Title: Rngtt mRNA-capping enzyme, Rattus norvegicus

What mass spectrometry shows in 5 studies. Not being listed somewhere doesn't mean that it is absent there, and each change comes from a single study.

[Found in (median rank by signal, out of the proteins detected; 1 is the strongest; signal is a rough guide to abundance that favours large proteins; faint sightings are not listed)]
  PC12 cells [no. 54 of 3900 (1 study)]
  INS-1E cells [no. 4200 of 10000 (1 study)]
  neurointermediate lobe of pituitary [no. 3600 of 7300 (2 studies, 2900 to 4300)]

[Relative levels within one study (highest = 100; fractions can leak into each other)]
  fractions of INS-1E cells: cytoplasm 100, whole 74, membranes 65, nucleus 23

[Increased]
  3 days of differentiation vs undifferentiated myoblasts — membrane-enriched fraction of rat L6 myoblast cell line differentiated into myotubes — 1.4-fold (n=3)
  7-day myotubes vs undifferentiated myoblasts — membrane-enriched fraction of rat L6 myoblast cell line differentiated into myotubes — 1.4-fold (n=3)

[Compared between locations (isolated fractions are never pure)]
  nucleus vs total lysate — Rattus norvegicus INS-1E cells — 3.3-fold lower (n=3)